THAPSDRAFT_4820 Uncharacterized protein in Thalassiosira pseudonana

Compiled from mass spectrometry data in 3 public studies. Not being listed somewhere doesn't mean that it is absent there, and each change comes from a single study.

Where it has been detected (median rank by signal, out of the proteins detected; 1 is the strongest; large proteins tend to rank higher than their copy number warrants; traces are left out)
cultured cells; no. 390 of 2700 (3 studies, 32 to 730)

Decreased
Thalassiosira pseudonana CCMP1335 cell cultures grown in pH-stat; high pCO2 low pH vs low pCO2 low pH: 3.1-fold (n=4)
Thalassiosira pseudonana CCMP1335 cell cultures grown in pH-stat; high pCO2 low pH vs low pCO2 high pH: 2.8-fold (n=4)